Schizosaccharomyces pombe SPCC1450.03 (Uncharacterized protein C1450.03)

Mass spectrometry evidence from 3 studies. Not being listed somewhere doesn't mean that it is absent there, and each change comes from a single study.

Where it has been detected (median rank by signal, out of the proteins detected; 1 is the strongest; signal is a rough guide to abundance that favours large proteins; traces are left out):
- cultured cells; no. 1700 of 3600 (1 study)

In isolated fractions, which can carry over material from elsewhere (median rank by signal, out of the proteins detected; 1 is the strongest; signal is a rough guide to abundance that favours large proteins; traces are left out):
- cultured cells, culture medium; no. 810 of 2800 (1 study)

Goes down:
- phosphate-free medium for 12 h vs before starvation, in Schizosaccharomyces pombe whole-cell lysates: 1.4x
- phosphate-free medium for 24 h vs before starvation, in Schizosaccharomyces pombe whole-cell lysates: 1.4x
- phosphate starvation for 12 h vs phosphate-replete medium, in culture medium of Schizosaccharomyces pombe cells grown in defined synthetic medium for 12 h: 1.7x (n=3)